## DHB14 17-beta-hydroxysteroid dehydrogenase 14, Salmo salar

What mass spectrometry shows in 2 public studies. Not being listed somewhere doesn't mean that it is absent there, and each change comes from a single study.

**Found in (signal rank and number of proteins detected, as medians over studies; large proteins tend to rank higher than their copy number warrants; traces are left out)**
* skin mucus  rank 510 of 860 (1 study)
* pituitary gland  rank 2500 of 9400 (1 study)
* telencephalon  rank 6500 of 9700 (1 study)